== CST complex subunit STN1 (Stn1), Mus musculus ==

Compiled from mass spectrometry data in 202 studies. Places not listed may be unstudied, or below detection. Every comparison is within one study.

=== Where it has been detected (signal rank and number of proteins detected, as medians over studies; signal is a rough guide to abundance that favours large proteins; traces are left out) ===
Th17 cells: #1000 of 6000 (1 study)
embryo head: #1600 of 7400 (1 study)
spinal cord stem cell cultures: #1800 of 7700 (1 study)
cardiac outflow tract: #1900 of 6200 (1 study)
mIMCD3 cells: #2000 of 5400 (1 study)
B16-F10 cells: #2300 of 7400 (1 study)
somites: #2500 of 7500 (1 study)
B16 cells: #2200 of 5600 (1 study)
thymus: #2600 of 7800 (3 studies, 2100 to 3100)
anterior presomitic mesoderm: #2600 of 7500 (1 study)
E0771 cells: #2300 of 6000 (1 study)
LLC cells: #2200 of 5500 (1 study)
posterior presomitic mesoderm: #2600 of 7400 (1 study)
CD4+ T cells: #2600 of 7100 (7 studies, 1400 to 3500)
activated splenocytes: #2200 of 5000 (1 study)
microglia: #2600 of 6700 (6 studies, 1900 to 3400)
pluripotent stem cells: #2700 of 7000 (1 study)
ovary: #3000 of 7900 (1 study)
gastruloids: #2400 of 5000 (1 study)
inhibitory forebrain neurons: #2100 of 3800 (1 study)
CD8+ T cells: #2800 of 6700 (11 studies, middle half 2400 to 3300)
podocytes: #3000 of 7400 (1 study)
muscle stem cells: #2900 of 6900 (1 study)
lymph node T cells: #2900 of 7000 (1 study)
neocortex: #2500 of 5100 (1 study)
neural stem cells: #2200 of 4000 (3 studies, 1500 to 2800)
cortical neurons (Mus musculus with West Nile virus): #2500 of 4800 (1 study)
lung adenocarcinoma cells: #2700 of 5500 (1 study)
C2C12 cells: #3100 of 7200 (1 study)
primary myoblasts: #2800 of 6000 (1 study)
pancreatic epithelial cells: #2700 of 5400 (1 study)
forebrain excitatory neurons: #2500 of 4700 (1 study)
forebrain: #3200 of 7600 (1 study)
tenocytes: #2900 of 6200 (1 study)
retina: #2900 of 6100 (5 studies, 2600 to 4900)
NIH-3T3 cells: #3200 of 6800 (3 studies, 2400 to 3300)
bone marrow-derived macrophages: #3200 of 7000 (4 studies, 2800 to 4600)
spinal cord macrophages: #3500 of 8400 (1 study)
hepatoma cells: #3600 of 8600 (1 study)
LM3 cells: #3000 of 5800 (1 study)
cytotoxic T cells: #3200 of 6600 (5 studies, 1600 to 3800)
neuroblastoma tumor: #3600 of 8200 (2 studies, 3300 to 3800)
pancreatic cancer cells: #3300 of 7100 (1 study)
lung fibroblasts: #3300 of 7100 (1 study)
MEF cells: #2800 of 5100 (1 study)
bEnd.3 cells: #2900 of 5300 (2 studies, 2700 to 3100)
embryonic stem cells: #3100 of 5900 (14 studies, middle half 2800 to 3500)
head: #3100 of 5800 (1 study)
spermatogonia: #3100 of 5900 (2 studies, 3100 to 3200)
hematopoietic progenitor cells: #3300 of 6600 (1 study)
IMG microglial cells: #3600 of 7700 (2 studies, 3500 to 3800)
round spermatids: #3500 of 7000 (1 study)
cortical cultures (Mus musculus with Human alphaherpesvirus 1): #2700 of 4100 (1 study)
γδT17 cells: #3300 of 6100 (1 study)
striatum: #3900 of 8300 (2 studies, 2300 to 5400)
cortical neurons: #3200 of 5800 (6 studies, 2400 to 3900)
glomeruli: #4200 of 9700 (1 study)
fibroblasts: #3400 of 6400 (2 studies, 2400 to 4500)
spleen B cells: #3300 of 5900 (2 studies, 3200 to 3400)
blastocyst: #3100 of 5200 (2 studies, 2100 to 4100)
heart left ventricle: #3100 of 5100 (2 studies, 3000 to 3300)
MIN6 cells: #4000 of 8300 (1 study)
kidney medullary cells: #2900 of 4200 (1 study)
Th2 cells: #3700 of 7200 (2 studies, 3600 to 3800)
embryo: #3200 of 5400 (2 studies, 3200 to 3300)
retinal progenitor cells: #3000 of 4700 (1 study)
testis: #3900 of 7800 (4 studies, 3200 to 4800)
activated CD4+ T cells: #3000 of 4600 (2 studies, 3000 to 3100)
lung: #4100 of 8400 (5 studies, 3300 to 5400)
primary neurons: #4300 of 9200 (1 study)
T cells: #3700 of 6800 (2 studies, 3500 to 4000)
embryonic fibroblasts: #3800 of 6800 (12 studies, middle half 3300 to 4100)
small cell lung cancer cells: #3500 of 5700 (1 study)
B cells: #3800 of 6800 (2 studies, 3700 to 3900)
BV-2 cells: #3900 of 7100 (2 studies, 3700 to 4100)
colon epithelial cells: #3600 of 6200 (2 studies, 2600 to 4700)
iKras PDAC cells: #3300 of 5100 (1 study)
pancreatic cancer organoids: #3400 of 5100 (1 study)
MutuDC cells: #3800 of 6400 (1 study)
marginal zone B cells: #3400 of 4900 (1 study)
splenic marginal zone B cells: #3400 of 4900 (1 study)
skin fibroblasts: #3600 of 5400 (1 study)
kidney: #4300 of 7500 (4 studies, 2700 to 6800)
activated B cells: #4400 of 7800 (2 studies, 3400 to 5400)
blood progenitor cells: #4600 of 8300 (1 study)
peritoneal macrophages: #4200 of 6800 (1 study)
astrocytes: #4300 of 6800 (2 studies, 3400 to 5100)
hippocampus: #4400 of 7300 (5 studies, 3300 to 4900)
skeletal muscle: #4500 of 7500 (2 studies, 4400 to 4600)
Ba/F3 cells: #4000 of 5700 (1 study)
kidney glomerulus: #4900 of 8800 (1 study)
hippocampal neurons: #4700 of 8000 (1 study)
spleen: #4900 of 8300 (5 studies, 4200 to 5600)
cultured microglia: #4500 of 7000 (1 study)
thalamus: #5000 of 8800 (1 study)
jejunum: #4700 of 7600 (2 studies, 3300 to 6100)
Hepa 1-6 cells: #4800 of 7800 (1 study)
colon: #5300 of 9400 (2 studies, 5200 to 5500)
thoracic aorta: #4900 of 7900 (1 study)
spermatocytes: #4700 of 7000 (1 study)
brain endothelial cells: #4800 of 7200 (1 study)
intestine: #5100 of 8000 (1 study)
Neuro-2a cells: #4800 of 7200 (2 studies, 4700 to 4900)
brain: #5200 of 8100 (6 studies, 4000 to 6000)
dorsal root ganglion: #5500 of 8800 (2 studies, 5300 to 5600)
sciatic nerve: #4900 of 7100 (2 studies)
visceral adipose tissue: #5500 of 8700 (1 study)
subcutaneous adipose tissue: #5500 of 8700 (1 study)
gonadal white adipocytes: #5200 of 7600 (1 study)
cerebral cortex: #5600 of 8600 (1 study)
liver: #7100 of 11000 (1 study)

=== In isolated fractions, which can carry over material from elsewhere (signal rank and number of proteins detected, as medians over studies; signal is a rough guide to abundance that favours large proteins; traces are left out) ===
small intestinal epithelial cells, cytosol: #1200 of 4900 (1 study)
C2C12 cells, nucleus: #1700 of 5800 (1 study)
embryonic stem cells, chromatin: #2100 of 7900 (1 study)

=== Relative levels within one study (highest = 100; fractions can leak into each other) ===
microglia 100, BV-2 cells 36, cultured microglia 21
fractions of neural stem cells: cytosol 100, whole 65, nucleus 39

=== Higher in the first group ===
2i + LIF medium vs serum + LIF medium, in chromatin purified by SPACE from 46C mouse embryonic stem cells: 1.7x (n=2)
advanced NASH (fibrotic) vs normal, in liver of mice: 2.1x (n=8)
APP NL-G-F knock-in vs wild type, 12 months old, in CD11b-positive microglia isolated from cerebrum of mice: 1.8x (n=3)
beta-cell Vps41 knockout vs floxed control, in pancreatic islets of female mice: 1.8x (n=3)
early pachytene vs zygotene spermatocytes, in sorted male germ cells from mouse testis: 17x (n=3)

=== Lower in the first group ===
4 weeks vs 1 week of age, in brain of C57BL/6J mice: 2.7x (n=9)
CD3/CD28 activation for 48 h vs non-stimulated, empty vector, in primary CD4+ T cells from mice transduced with an empty vector: 1.6x (n=4)
48 h of epiblast-like cell induction vs untreated, in mouse embryonic stem cells (E14TG2a) differentiated towards epiblast-like cells: 1.8x (n=4)
2iL to serum/LIF for 7 days vs 2iL, in mouse E14Tg2a embryonic stem cells: quantified only in 2iL ground state (n=3)
heterozygous Chchd10 mutant knock-in vs wild type, in heart tissue of mice: 1.3x (n=4)
Pam3CSK4 priming then transfected Kdo2-lipid A vs untreated, in immortalized bone-marrow-derived macrophages from mice: 2.3x (n=3)
differentiated enterocyte-like state (Wnt inhibition with IWP-2) vs crypt-like state (Wnt stimulation with CHIR99021), in mini-gut organoids grown from mouse Lgr5+ intestinal stem cells in Matrigel: 1.7x (n=3)
differentiated (Wnt inhibition, IWP-2) vs crypt-like (Wnt stimulation, CHIR99021), in mini-gut organoids grown in Matrigel from mouse Lgr5+ intestinal stem cells: 1.7x (n=3)
4 weeks vs 1 week of age, in kidney of C57BL/6J mice: 2.8x (n=10)
IgE and IL-4 vs untreated, in cultured primary mouse mast cells: 1.7x (n=4)
IL-4 and IL-33 vs untreated, in cultured primary mouse mast cells: 1.8x (n=4)
IgE, IL-4 and IL-33 vs untreated, in cultured primary mouse mast cells: 1.8x (n=4)
IFN-γ and LPS (24 h) vs untreated, in mouse RAW264.7 macrophage cell line: 3.8x (n=3, technical repeats)
zygotene vs leptotene spermatocytes, in sorted male germ cells from mouse testis: 8.5x (n=3)

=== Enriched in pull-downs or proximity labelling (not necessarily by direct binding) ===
CD6-Strep-tag pull-down vs untagged wild-type control, both unstimulated, in Strep-Tactin pull-downs from long-term expanded primary CD4+ T cells of C57BL/6 mice: quantified only in CD6 unstimulated (n=5)
EdU pulse-chase (2 h) vs DMSO control with 2 h chase, in streptavidin pull-downs of EdU-labelled DNA-bound proteins from murine polyomavirus-infected C57 mouse embryonic fibroblasts: 4.6x (n=5)
TRF2 ChIP vs IgG ChIP, in ChIP pull-downs of crosslinked chromatin from mouse liver: quantified only in TRF2 ChIP (n=4)

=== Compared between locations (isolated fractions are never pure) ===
nucleus vs whole cell input, in mouse neural stem cells: 1.7x lower (n=4)
nucleus vs cytosol, in mouse neural stem cells: 2.6x lower (n=4)
thymus vs spleen, in Mus musculus: 1.9x higher (n=3)